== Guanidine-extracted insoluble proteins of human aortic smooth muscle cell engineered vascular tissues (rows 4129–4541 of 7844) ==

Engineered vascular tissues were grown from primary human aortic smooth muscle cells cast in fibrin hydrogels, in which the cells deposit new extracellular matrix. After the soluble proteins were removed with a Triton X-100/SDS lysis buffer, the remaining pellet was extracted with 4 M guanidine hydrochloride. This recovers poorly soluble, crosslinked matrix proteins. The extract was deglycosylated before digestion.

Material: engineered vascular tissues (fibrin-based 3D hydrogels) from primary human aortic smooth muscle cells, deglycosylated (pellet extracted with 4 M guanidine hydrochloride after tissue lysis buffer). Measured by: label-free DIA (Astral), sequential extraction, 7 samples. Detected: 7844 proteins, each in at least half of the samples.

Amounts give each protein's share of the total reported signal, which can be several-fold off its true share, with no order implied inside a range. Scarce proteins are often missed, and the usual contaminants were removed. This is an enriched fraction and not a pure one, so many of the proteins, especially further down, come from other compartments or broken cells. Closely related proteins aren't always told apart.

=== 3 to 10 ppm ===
{"Gene name": "A0A0J9YY99", "Accession": "A0A0J9YY99"}
{"Gene name": "AAGAB", "Accession": "Q6PD74"}
{"Gene name": "ABCB10", "Accession": "Q9NRK6"}
{"Gene name": "ABCC3", "Accession": "O15438"}
{"Gene name": "ABCD4", "Accession": "O14678"}
{"Gene name": "ABHD4", "Accession": "Q8TB40"}
{"Gene name": "ACOX3", "Accession": "O15254"}
{"Gene name": "ACYP1", "Accession": "P07311"}
{"Gene name": "ADAMTS4", "Accession": "O75173"}
{"Gene name": "ADO", "Accession": "Q96SZ5"}
{"Gene name": "AGFG2", "Accession": "O95081"}
{"Gene name": "AGPAT3", "Accession": "Q9NRZ7"}
{"Gene name": "AGPAT4", "Accession": "Q9NRZ5"}
{"Gene name": "AGPAT5", "Accession": "Q9NUQ2"}
{"Gene name": "AK6", "Accession": "Q9Y3D8"}
{"Gene name": "ALDH1A3", "Accession": "P47895"}
{"Gene name": "ALG12", "Accession": "Q9BV10"}
{"Gene name": "ALG13", "Accession": "Q9NP73"}
{"Gene name": "AMFR", "Accession": "Q9UKV5"}
{"Gene name": "ANAPC7", "Accession": "Q9UJX3"}
{"Gene name": "ANKMY2", "Accession": "Q8IV38"}
{"Gene name": "ANKS1A", "Accession": "Q92625"}
{"Gene name": "APAF1", "Accession": "O14727"}
{"Gene name": "APBB2", "Accession": "Q92870"}
{"Gene name": "APOBEC3C", "Accession": "Q9NRW3"}
{"Gene name": "APOD", "Accession": "P05090"}
{"Gene name": "APP", "Accession": "P05067"}
{"Gene name": "ARID4A", "Accession": "P29374"}
{"Gene name": "ARMCX2", "Accession": "Q7L311"}
{"Gene name": "ARRDC1", "Accession": "Q8N5I2"}
{"Gene name": "ASL", "Accession": "P04424"}
{"Gene name": "ATE1", "Accession": "O95260"}
{"Gene name": "ATG16L1", "Accession": "Q676U5"}
{"Gene name": "ATG4B", "Accession": "Q9Y4P1"}
{"Gene name": "ATP6AP2", "Accession": "O75787"}
{"Gene name": "ATP6V0A2", "Accession": "Q9Y487"}
{"Gene name": "B3GLCT", "Accession": "Q6Y288"}
{"Gene name": "B4GALT4", "Accession": "O60513"}
{"Gene name": "BABAM1", "Accession": "Q9NWV8"}
{"Gene name": "BBX", "Accession": "Q8WY36"}
{"Gene name": "BCAS2", "Accession": "O75934"}
{"Gene name": "BCS1L", "Accession": "Q9Y276"}
{"Gene name": "BIRC2", "Accession": "Q13490"}
{"Gene name": "BLMH", "Accession": "Q13867"}
{"Gene name": "BMI1", "Accession": "P35226"}
{"Gene name": "BMP2K", "Accession": "Q9NSY1"}
{"Gene name": "BOLA1", "Accession": "Q9Y3E2"}
{"Gene name": "BPGM", "Accession": "P07738"}
{"Gene name": "BUD13", "Accession": "Q9BRD0"}
{"Gene name": "C11orf96", "Accession": "Q7Z7L8"}
{"Gene name": "C11orf98", "Accession": "E9PRG8"}
{"Gene name": "C2CD2", "Accession": "Q9Y426"}
{"Gene name": "C5orf24", "Accession": "Q7Z6I8"}
{"Gene name": "CARD11", "Accession": "Q9BXL7"}
{"Gene name": "CARD19", "Accession": "Q96LW7"}
{"Gene name": "CBX4", "Accession": "O00257"}
{"Gene name": "CCBE1", "Accession": "Q6UXH8"}
{"Gene name": "CCDC71", "Accession": "Q8IV32"}
{"Gene name": "CDC23", "Accession": "Q9UJX2"}
{"Gene name": "CDC42EP1", "Accession": "Q00587"}
{"Gene name": "CDKAL1", "Accession": "Q5VV42"}
{"Gene name": "CELF2", "Accession": "O95319"}
{"Gene name": "CENPA", "Accession": "P49450"}
{"Gene name": "CENPV", "Accession": "Q7Z7K6"}
{"Gene name": "CHCHD2", "Accession": "Q9Y6H1"}
{"Gene name": "CHD1L", "Accession": "Q86WJ1"}
{"Gene name": "CHD3", "Accession": "Q12873"}
{"Gene name": "CHP1", "Accession": "Q99653"}
{"Gene name": "CIAO2B", "Accession": "Q9Y3D0"}
{"Gene name": "CIAO3", "Accession": "Q9H6Q4"}
{"Gene name": "CIC", "Accession": "Q96RK0"}
{"Gene name": "CIZ1", "Accession": "Q9ULV3"}
{"Gene name": "CLK2", "Accession": "P49760"}
{"Gene name": "CLK4", "Accession": "Q9HAZ1"}
{"Gene name": "CLNS1A", "Accession": "P54105"}
{"Gene name": "CNOT6L", "Accession": "Q96LI5"}
{"Gene name": "COG7", "Accession": "P83436"}
{"Gene name": "COMMD8", "Accession": "Q9NX08"}
{"Gene name": "COX11", "Accession": "Q9Y6N1"}
{"Gene name": "CP", "Accession": "P00450"}
{"Gene name": "CRELD1", "Accession": "Q96HD1"}
{"Gene name": "CRISPLD2", "Accession": "Q9H0B8"}
{"Gene name": "CROT", "Accession": "Q9UKG9"}
{"Gene name": "CSAD", "Accession": "Q9Y600"}
{"Gene name": "CST3", "Accession": "P01034"}
{"Gene name": "CTSS", "Accession": "P25774"}
{"Gene name": "CTTNBP2NL", "Accession": "Q9P2B4"}
{"Gene name": "CWC15", "Accession": "Q2KJD3"}
{"Gene name": "DAB2IP", "Accession": "Q5VWQ8"}
{"Gene name": "DCAF6", "Accession": "Q58WW2"}
{"Gene name": "DCAKD", "Accession": "Q8WVC6"}
{"Gene name": "DDA1", "Accession": "Q5E9A9"}
{"Gene name": "DDAH1", "Accession": "O94760"}
{"Gene name": "DDX10", "Accession": "Q13206"}
{"Gene name": "DEPTOR", "Accession": "Q8TB45"}
{"Gene name": "DGCR8", "Accession": "Q8WYQ5"}
{"Gene name": "DGKD", "Accession": "Q16760"}
{"Gene name": "DHX35", "Accession": "Q9H5Z1"}
{"Gene name": "DICER1", "Accession": "Q9UPY3"}
{"Gene name": "DMXL1", "Accession": "Q9Y485"}
{"Gene name": "DNAJB9", "Accession": "Q9UBS3"}
{"Gene name": "DNAJC1", "Accession": "Q96KC8"}
{"Gene name": "DNAJC16", "Accession": "Q9Y2G8"}
{"Gene name": "DNAJC25", "Accession": "Q9H1X3"}
{"Gene name": "DNM1", "Accession": "Q05193"}
{"Gene name": "DPAGT1", "Accession": "Q5EA65"}
{"Gene name": "DPM3", "Accession": "Q3ZC71"}
{"Gene name": "DTNA", "Accession": "Q9Y4J8"}
{"Gene name": "DTX3", "Accession": "Q8N9I9"}
{"Gene name": "DUSP11", "Accession": "O75319"}
{"Gene name": "EFCAB5", "Accession": "A4FU69"}
{"Gene name": "EHBP1", "Accession": "Q8NDI1"}
{"Gene name": "EIF4EBP1", "Accession": "Q13541"}
{"Gene name": "EMC3", "Accession": "Q9P0I2"}
{"Gene name": "EMILIN2", "Accession": "Q9BXX0"}
{"Gene name": "EP300", "Accession": "Q09472"}
{"Gene name": "EPB41L5", "Accession": "Q9HCM4"}
{"Gene name": "FAM20B", "Accession": "O75063"}
{"Gene name": "FAT1", "Accession": "Q14517"}
{"Gene name": "FBLN7", "Accession": "Q53RD9"}
{"Gene name": "FDFT1", "Accession": "P37268"}
{"Gene name": "FGD4", "Accession": "Q96M96"}
{"Gene name": "GABARAPL2", "Accession": "P60519"}
{"Gene name": "GALNT10", "Accession": "Q86SR1"}
{"Gene name": "GALNT4", "Accession": "Q8N4A0"}
{"Gene name": "GCC1", "Accession": "Q96CN9"}
{"Gene name": "GDE1", "Accession": "Q9NZC3"}
{"Gene name": "GGA1", "Accession": "Q9UJY5"}
{"Gene name": "GGCX", "Accession": "P38435"}
{"Gene name": "GNB1L", "Accession": "Q9BYB4"}
{"Gene name": "GNPAT", "Accession": "O15228"}
{"Gene name": "GNPTG", "Accession": "Q9UJJ9"}
{"Gene name": "GORAB", "Accession": "Q5T7V8"}
{"Gene name": "GOT2", "Accession": "P00505"}
{"Gene name": "GPR107", "Accession": "Q5VW38"}
{"Gene name": "GPR89A/GPR89B", "Accession": "B7ZAQ6"}
{"Gene name": "GPSM1", "Accession": "Q86YR5"}
{"Gene name": "GRAMD1A", "Accession": "Q96CP6"}
{"Gene name": "GTF2F1", "Accession": "P35269"}
{"Gene name": "GTF2H2C", "Accession": "Q6P1K8"}
{"Gene name": "HEATR3", "Accession": "Q7Z4Q2"}
{"Gene name": "HEXIM1", "Accession": "O94992"}
{"Gene name": "HGH1", "Accession": "Q9BTY7"}
{"Gene name": "HLCS", "Accession": "P50747"}
{"Gene name": "HNMT", "Accession": "P50135"}
{"Gene name": "HPF1", "Accession": "Q9NWY4"}
{"Gene name": "HPS6", "Accession": "Q86YV9"}
{"Gene name": "HSP90AA5P", "Accession": "Q58FG0"}
{"Gene name": "HTT", "Accession": "P42858"}
{"Gene name": "IFRD2", "Accession": "Q12894"}
{"Gene name": "IFT22", "Accession": "Q9H7X7"}
{"Gene name": "IFT74", "Accession": "Q96LB3"}
{"Gene name": "IGFALS", "Accession": "P35858"}
{"Gene name": "IL4R", "Accession": "P24394"}
{"Gene name": "IMPA1", "Accession": "P29218"}
{"Gene name": "INTS10", "Accession": "Q9NVR2"}
{"Gene name": "INTS11", "Accession": "Q5TA45"}
{"Gene name": "INTS2", "Accession": "Q9H0H0"}
{"Gene name": "INTS4", "Accession": "Q96HW7"}
{"Gene name": "INTS6", "Accession": "Q9UL03"}
{"Gene name": "INTS8", "Accession": "Q75QN2"}
{"Gene name": "IRS1", "Accession": "P35568"}
{"Gene name": "ISCA2", "Accession": "Q86U28"}
{"Gene name": "ISG20L2", "Accession": "Q9H9L3"}
{"Gene name": "ISLR", "Accession": "O14498"}
{"Gene name": "ITGA7", "Accession": "Q13683"}
{"Gene name": "JUN", "Accession": "O77627"}
{"Gene name": "KCMF1", "Accession": "Q1LZE1"}
{"Gene name": "KDM1A", "Accession": "O60341"}
{"Gene name": "KLHL26", "Accession": "Q53HC5"}
{"Gene name": "KNOP1", "Accession": "Q1ED39"}
{"Gene name": "L2HGDH", "Accession": "Q9H9P8"}
{"Gene name": "LAMA1", "Accession": "P25391"}
{"Gene name": "LDB1", "Accession": "Q86U70"}
{"Gene name": "LIMK1", "Accession": "P53667"}
{"Gene name": "LPIN2", "Accession": "Q92539"}
{"Gene name": "LRCH2", "Accession": "Q5VUJ6"}
{"Gene name": "LRCH4", "Accession": "O75427"}
{"Gene name": "LRPAP1", "Accession": "P30533"}
{"Gene name": "LTBP3", "Accession": "Q9NS15"}
{"Gene name": "LZTS2", "Accession": "Q9BRK4"}
{"Gene name": "MAD2L1", "Accession": "Q13257"}
{"Gene name": "MAFF", "Accession": "Q9ULX9"}
{"Gene name": "MAN1A2", "Accession": "O60476"}
{"Gene name": "MAPK7", "Accession": "Q13164"}
{"Gene name": "MAPKAP1", "Accession": "Q9BPZ7"}
{"Gene name": "MAVS", "Accession": "Q7Z434"}
{"Gene name": "MCM2", "Accession": "P49736"}
{"Gene name": "MCM6", "Accession": "Q14566"}
{"Gene name": "MCOLN1", "Accession": "Q9GZU1"}
{"Gene name": "MEAF6", "Accession": "Q9HAF1"}
{"Gene name": "MED14", "Accession": "O60244"}
{"Gene name": "MED19", "Accession": "A0JLT2"}
{"Gene name": "MED20", "Accession": "Q9H944"}
{"Gene name": "MED23", "Accession": "Q9ULK4"}
{"Gene name": "MID1", "Accession": "O15344"}
{"Gene name": "MIDEAS", "Accession": "Q6PJG2"}
{"Gene name": "MINDY3", "Accession": "Q9H8M7"}
{"Gene name": "MINK1", "Accession": "Q8N4C8"}
{"Gene name": "MMP19", "Accession": "Q99542"}
{"Gene name": "MORF4L2", "Accession": "Q15014"}
{"Gene name": "MRGPRF", "Accession": "Q96AM1"}
{"Gene name": "MRM3", "Accession": "Q9HC36"}
{"Gene name": "MRPL40", "Accession": "Q9NQ50"}
{"Gene name": "MRPL50", "Accession": "Q8N5N7"}
{"Gene name": "MRPL54", "Accession": "Q6P161"}
{"Gene name": "MRPS24", "Accession": "Q96EL2"}
{"Gene name": "MRPS30", "Accession": "Q9NP92"}
{"Gene name": "MRPS6", "Accession": "P82932"}
{"Gene name": "MSTO1", "Accession": "Q9BUK6"}
{"Gene name": "MTM1", "Accession": "Q13496"}
{"Gene name": "MXRA5", "Accession": "Q9NR99"}
{"Gene name": "MYEF2", "Accession": "Q9P2K5"}
{"Gene name": "NAA25", "Accession": "Q14CX7"}
{"Gene name": "NAA30", "Accession": "Q147X3"}
{"Gene name": "NCK2", "Accession": "O43639"}
{"Gene name": "NDUFAF7", "Accession": "Q7L592"}
{"Gene name": "NDUFB3", "Accession": "O43676"}
{"Gene name": "NDUFB8", "Accession": "O95169"}
{"Gene name": "NEDD4", "Accession": "P46934"}
{"Gene name": "NEDD4L", "Accession": "Q96PU5"}
{"Gene name": "NEMP1", "Accession": "O14524"}
{"Gene name": "NEPRO", "Accession": "Q6NW34"}
{"Gene name": "NFKB1", "Accession": "P19838"}
{"Gene name": "NFKBIA", "Accession": "P25963"}
{"Gene name": "NGDN", "Accession": "Q8NEJ9"}
{"Gene name": "NIPBL", "Accession": "Q6KC79"}
{"Gene name": "NLE1", "Accession": "Q9NVX2"}
{"Gene name": "NME7", "Accession": "Q9Y5B8"}
{"Gene name": "NOL11", "Accession": "Q9H8H0"}
{"Gene name": "NOL8", "Accession": "Q76FK4"}
{"Gene name": "NOP53", "Accession": "Q9NZM5"}
{"Gene name": "NOSIP", "Accession": "Q9Y314"}
{"Gene name": "NSD3", "Accession": "Q9BZ95"}
{"Gene name": "NSFL1C", "Accession": "Q9UNZ2"}
{"Gene name": "NUCB2", "Accession": "P80303"}
{"Gene name": "NUCKS1", "Accession": "Q9H1E3"}
{"Gene name": "NUDT1", "Accession": "P36639"}
{"Gene name": "NXT1", "Accession": "Q9UKK6"}
{"Gene name": "ORM1", "Accession": "P02763"}
{"Gene name": "OSGEPL1", "Accession": "Q9H4B0"}
{"Gene name": "OTUD4", "Accession": "Q01804"}
{"Gene name": "OXR1", "Accession": "Q8N573"}
{"Gene name": "P4HA3", "Accession": "Q7Z4N8"}
{"Gene name": "P4HTM", "Accession": "Q9NXG6"}
{"Gene name": "PAFAH2", "Accession": "Q99487"}
{"Gene name": "PAK4", "Accession": "O96013"}
{"Gene name": "PARVB", "Accession": "Q9HBI1"}
{"Gene name": "PCDHGA12", "Accession": "O60330"}
{"Gene name": "PCDHGB7", "Accession": "Q9Y5F8"}
{"Gene name": "PCYOX1L", "Accession": "Q8NBM8"}
{"Gene name": "PDE1A", "Accession": "P54750"}
{"Gene name": "PDZD11", "Accession": "Q5EBL8"}
{"Gene name": "PECR", "Accession": "Q9BY49"}
{"Gene name": "PEX1", "Accession": "O43933"}
{"Gene name": "PEX6", "Accession": "Q13608"}
{"Gene name": "PFDN6", "Accession": "O15212"}
{"Gene name": "PGAP6", "Accession": "Q9HCN3"}
{"Gene name": "PHAF1", "Accession": "Q9BSU1"}
{"Gene name": "PHC3", "Accession": "Q8NDX5"}
{"Gene name": "PHF10", "Accession": "Q2T9V9"}
{"Gene name": "PHKG2", "Accession": "P15735"}
{"Gene name": "PIGG", "Accession": "Q5H8A4"}
{"Gene name": "PIK3R1", "Accession": "P27986"}
{"Gene name": "PIK3R2", "Accession": "O00459"}
{"Gene name": "PITHD1", "Accession": "Q9GZP4"}
{"Gene name": "PLAU", "Accession": "P00749"}
{"Gene name": "PLEKHA1", "Accession": "Q9HB21"}
{"Gene name": "PLEKHB2", "Accession": "Q96CS7"}
{"Gene name": "PLIN2", "Accession": "Q99541"}
{"Gene name": "POLR3A", "Accession": "O14802"}
{"Gene name": "PPHLN1", "Accession": "Q8NEY8"}
{"Gene name": "PRG2", "Accession": "P13727"}
{"Gene name": "PRMT3", "Accession": "O60678"}
{"Gene name": "PRORP", "Accession": "O15091"}
{"Gene name": "PRPSAP1", "Accession": "Q14558"}
{"Gene name": "PRUNE2", "Accession": "Q8WUY3"}
{"Gene name": "PTBP2", "Accession": "Q9UKA9"}
{"Gene name": "PTDSS1", "Accession": "P48651"}
{"Gene name": "PTDSS2", "Accession": "Q9BVG9"}
{"Gene name": "PTER", "Accession": "Q96BW5"}
{"Gene name": "PTP4A2", "Accession": "Q12974"}
{"Gene name": "PUS7", "Accession": "Q96PZ0"}
{"Gene name": "PUSL1", "Accession": "Q8N0Z8"}
{"Gene name": "RABEPK", "Accession": "Q7Z6M1"}
{"Gene name": "RABGAP1L", "Accession": "Q5R372"}
{"Gene name": "RAP2C", "Accession": "Q08DI5"}
{"Gene name": "RARS2", "Accession": "Q5T160"}
{"Gene name": "REPS1", "Accession": "Q96D71"}
{"Gene name": "RERE", "Accession": "Q9P2R6"}
{"Gene name": "RETREG2", "Accession": "Q8NC44"}
{"Gene name": "RFC3", "Accession": "P40938"}
{"Gene name": "RFK", "Accession": "Q969G6"}
{"Gene name": "RGN", "Accession": "Q15493"}
{"Gene name": "RGPD8", "Accession": "O14715"}
{"Gene name": "RHBDD1", "Accession": "Q8TEB9"}
{"Gene name": "RILPL1", "Accession": "Q5EBL4"}
{"Gene name": "RINT1", "Accession": "Q6NUQ1"}
{"Gene name": "RNF14", "Accession": "Q9UBS8"}
{"Gene name": "RPP25L", "Accession": "Q8N5L8"}
{"Gene name": "RRP15", "Accession": "Q9Y3B9"}
{"Gene name": "RSBN1", "Accession": "Q5VWQ0"}
{"Gene name": "RTN4IP1", "Accession": "Q8WWV3"}
{"Gene name": "RUNX2", "Accession": "Q13950"}
{"Gene name": "S100A8", "Accession": "P05109"}
{"Gene name": "SASH1", "Accession": "O94885"}
{"Gene name": "SCAF1", "Accession": "Q9H7N4"}
{"Gene name": "SDR39U1", "Accession": "Q9NRG7"}
{"Gene name": "SEC22A", "Accession": "Q96IW7"}
{"Gene name": "SELENON", "Accession": "Q9NZV5"}
{"Gene name": "SELENOT", "Accession": "A6QP01"}
{"Gene name": "SEPTIN5", "Accession": "Q99719"}
{"Gene name": "SERPINA4", "Accession": "P29622"}
{"Gene name": "SESN3", "Accession": "P58005"}
{"Gene name": "SGCE", "Accession": "O43556"}
{"Gene name": "SGPL1", "Accession": "O95470"}
{"Gene name": "SGTA", "Accession": "O43765"}
{"Gene name": "SLC25A46", "Accession": "Q96AG3"}
{"Gene name": "SLC35F6", "Accession": "Q8N357"}
{"Gene name": "SLC39A14", "Accession": "Q15043"}
{"Gene name": "SLC52A2", "Accession": "Q9HAB3"}
{"Gene name": "SLC7A1", "Accession": "P30825"}
{"Gene name": "SMAD4", "Accession": "Q13485"}
{"Gene name": "SMC6", "Accession": "Q96SB8"}
{"Gene name": "SMG8", "Accession": "Q8ND04"}
{"Gene name": "SMIM12", "Accession": "Q96EX1"}
{"Gene name": "SNAPIN", "Accession": "O95295"}
{"Gene name": "SNRPA", "Accession": "P09012"}
{"Gene name": "SNRPGP15/SNRPG", "Accession": "A8MWD9"}
{"Gene name": "SNX30", "Accession": "Q5VWJ9"}
{"Gene name": "SPATA2L", "Accession": "Q8IUW3"}
{"Gene name": "SPECC1L", "Accession": "Q69YQ0"}
{"Gene name": "SPON1", "Accession": "Q9HCB6"}
{"Gene name": "STAM2", "Accession": "O75886"}
{"Gene name": "STAMBPL1", "Accession": "Q96FJ0"}
{"Gene name": "STARD3", "Accession": "Q14849"}
{"Gene name": "STBD1", "Accession": "O95210"}
{"Gene name": "STC1", "Accession": "P52823"}
{"Gene name": "STIM2", "Accession": "Q9P246"}
{"Gene name": "STK38", "Accession": "Q15208"}
{"Gene name": "SULT1B1", "Accession": "O43704"}
{"Gene name": "SULT1E1", "Accession": "P49888"}
{"Gene name": "SYMPK", "Accession": "Q92797"}
{"Gene name": "SYNC", "Accession": "Q9H7C4"}
{"Gene name": "TADA2B", "Accession": "Q86TJ2"}
{"Gene name": "TAF5L", "Accession": "O75529"}
{"Gene name": "TAF9", "Accession": "Q16594"}
{"Gene name": "TAMM41", "Accession": "Q96BW9"}
{"Gene name": "TANC1", "Accession": "Q9C0D5"}
{"Gene name": "TANGO2", "Accession": "Q6ICL3"}
{"Gene name": "TAOK2", "Accession": "Q9UL54"}
{"Gene name": "TBC1D22A", "Accession": "Q8WUA7"}
{"Gene name": "TENT5A", "Accession": "Q96IP4"}
{"Gene name": "THBS3", "Accession": "P49746"}
{"Gene name": "TLE4", "Accession": "Q04727"}
{"Gene name": "TLR3", "Accession": "O15455"}
{"Gene name": "TMEM115", "Accession": "Q12893"}
{"Gene name": "TMEM131", "Accession": "Q92545"}
{"Gene name": "TMEM200A", "Accession": "Q86VY9"}
{"Gene name": "TMEM222", "Accession": "Q9H0R3"}
{"Gene name": "TMEM68", "Accession": "Q96MH6"}
{"Gene name": "TMEM70", "Accession": "Q9BUB7"}
{"Gene name": "TRAPPC10", "Accession": "P48553"}
{"Gene name": "TRAPPC12", "Accession": "Q8WVT3"}
{"Gene name": "TRIM38", "Accession": "O00635"}
{"Gene name": "TRIM47", "Accession": "Q96LD4"}
{"Gene name": "TRMT5", "Accession": "Q32P41"}
{"Gene name": "TSC22D4", "Accession": "Q9Y3Q8"}
{"Gene name": "TSEN34", "Accession": "Q9BSV6"}
{"Gene name": "TSNAX", "Accession": "Q99598"}
{"Gene name": "TSPYL2", "Accession": "Q9H2G4"}
{"Gene name": "TTC17", "Accession": "Q96AE7"}
{"Gene name": "TUBB1", "Accession": "Q9H4B7"}
{"Gene name": "TXNIP", "Accession": "Q9H3M7"}
{"Gene name": "UBE2R2", "Accession": "Q712K3"}
{"Gene name": "UGCG", "Accession": "Q16739"}
{"Gene name": "UQCRH", "Accession": "P07919"}
{"Gene name": "USP19", "Accession": "O94966"}
{"Gene name": "USP24", "Accession": "Q9UPU5"}
{"Gene name": "USP8", "Accession": "P40818"}
{"Gene name": "VEGFA", "Accession": "P15692"}
{"Gene name": "VHL", "Accession": "P40337"}
{"Gene name": "VPS13A", "Accession": "Q96RL7"}
{"Gene name": "VPS37A", "Accession": "Q8NEZ2"}
{"Gene name": "WASHC2A", "Accession": "Q641Q2"}
{"Gene name": "WBP2", "Accession": "Q969T9"}
{"Gene name": "WDFY3", "Accession": "Q8IZQ1"}
{"Gene name": "WDR20", "Accession": "Q8TBZ3"}
{"Gene name": "WDR24", "Accession": "Q96S15"}
{"Gene name": "WDR81", "Accession": "Q562E7"}
{"Gene name": "WTAP", "Accession": "Q15007"}
{"Gene name": "XIAP", "Accession": "P98170"}
{"Gene name": "XPO5", "Accession": "Q9HAV4"}
{"Gene name": "XYLB", "Accession": "O75191"}
{"Gene name": "YJU2", "Accession": "Q9BW85"}
{"Gene name": "YTHDF1", "Accession": "Q9BYJ9"}
{"Gene name": "ZCCHC17", "Accession": "Q9NP64"}
{"Gene name": "ZCCHC4", "Accession": "Q9H5U6"}
{"Gene name": "ZCCHC9", "Accession": "Q8N567"}
{"Gene name": "ZEB1", "Accession": "P37275"}
{"Gene name": "ZEB2", "Accession": "O60315"}
{"Gene name": "ZFYVE1", "Accession": "Q9HBF4"}
{"Gene name": "ZMIZ1", "Accession": "Q9ULJ6"}
{"Gene name": "ZMYM3", "Accession": "Q14202"}
{"Gene name": "ZNF143", "Accession": "A6QQW0"}
{"Gene name": "ZNF451", "Accession": "Q9Y4E5"}
{"Gene name": "ZNF512B", "Accession": "Q96KM6"}
{"Gene name": "ZNF516", "Accession": "Q92618"}
{"Gene name": "ZNF668", "Accession": "Q96K58"}
{"Gene name": "ZNF687", "Accession": "Q8N1G0"}
{"Gene name": "ZNFX1", "Accession": "Q9P2E3"}
{"Gene name": "ZSWIM8", "Accession": "A7E2V4"}
{"Gene name": "ZZEF1", "Accession": "O43149"}